**cey-4 – CSD domain-containing protein, Caenorhabditis elegans [G5EDV3]**

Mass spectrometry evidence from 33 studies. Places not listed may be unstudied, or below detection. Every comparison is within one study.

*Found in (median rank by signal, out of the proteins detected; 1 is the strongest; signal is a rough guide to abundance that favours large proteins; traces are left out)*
• whole animal | #250 of 4300 (5 studies, 160 to 620)
• germline | #110 of 720 (1 study)
• intestine | #210 of 2100 (1 study)
• larva | #290 of 3300 (1 study)
• whole organism | #360 of 3800 (7 studies, 200 to 400)
• gonad | #300 of 2500 (1 study)
• whole body | #420 of 4700 (7 studies, 190 to 520)
• dauer larva | #340 of 3100 (1 study)
• embryo | #300 of 1900 (1 study)
• L4 larva | #330 of 1700 (1 study)
• adult worm | #410 of 2100 (1 study)
• young adult | #580 of 3000 (4 studies, 360 to 840)
• whole worm | #460 of 1400 (1 study)

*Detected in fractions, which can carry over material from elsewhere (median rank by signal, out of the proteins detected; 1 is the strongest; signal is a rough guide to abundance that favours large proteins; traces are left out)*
• whole animal, polysomes | #260 of 2900 (1 study)
• whole-animal lysate, soluble fraction | #380 of 4000 (1 study)
• whole-animal lysate, insoluble fraction | #340 of 2700 (1 study)
• whole animal, insoluble fraction | #560 of 3900 (1 study)

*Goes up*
• adult day 10 vs adult day 1, in single whole adult Caenorhabditis elegans worms: 1.7-fold (n=10)
• day 6 vs day 0, wild type, in insoluble protein aggregates from Caenorhabditis elegans: 2.2-fold (n=3)
• added Hsp16.2 vs no added chaperone, in insoluble fraction of lysate from non-synchronized hsp-17 deletion Caenorhabditis elegans heated at 37 °C: 2.8-fold (n=4)

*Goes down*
• added Sip1 vs no added chaperone, in insoluble fraction of lysate from non-synchronized hsp-17 deletion Caenorhabditis elegans heated at 37 °C: 2.4-fold (n=4)

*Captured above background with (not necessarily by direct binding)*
• GFP-CMTR-1 pull-down vs control beads, in anti-GFP nanobody pull-downs from embryo extracts of C. elegans expressing GFP-3xFLAG-CMTR-1: 5.6-fold (n=4)
• gfp::lin-41 mRNA pulldown vs no-target control, in RNA pull-downs from UV-crosslinked young adult Caenorhabditis elegans lysates: 3.1-fold (n=3)
• gld-1::gfp mRNA pulldown vs no-target control, in RNA pull-downs from UV-crosslinked young adult Caenorhabditis elegans lysates: 4-fold (n=3)
• gld-1 mRNA pulldown vs no-target control, in RNA pull-downs of endogenous transcripts from UV-crosslinked young adult Caenorhabditis elegans N2 lysates: 10-fold (n=2)
• GCN-1 pull-down vs N2 control, in GFP-Trap pull-downs from Caenorhabditis elegans: quantified only in GCN-1 IP (n=3)
• UV-crosslinked vs non-crosslinked oligo(dT) capture, wild type, in oligo(dT) pull-downs from young adult wild-type Caenorhabditis elegans worms: 14-fold (n=2)
• UV-crosslinked vs non-crosslinked oligo(dT) capture, vhl-1(ok161) mutant, in oligo(dT) pull-downs from young adult vhl-1(ok161) mutant Caenorhabditis elegans worms: 7.8-fold (n=2)

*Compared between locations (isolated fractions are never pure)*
• gonad vs intestine, single-worm tissue, in Caenorhabditis elegans: 2.1-fold lower (n=6)
• gonad vs intestine, tissue pooled from five worms, in Caenorhabditis elegans: 2.7-fold lower (n=4)
• gonad vs intestine, in Caenorhabditis elegans: 2.6-fold lower (n=3)

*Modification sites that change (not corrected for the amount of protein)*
• K82 ubiquitination (diGly remnant on lysine) (G5EDV3): rpn-6 RNAi vs empty-vector RNAi, in whole day-5 adult Caenorhabditis elegans worms: 2-fold higher (n=3)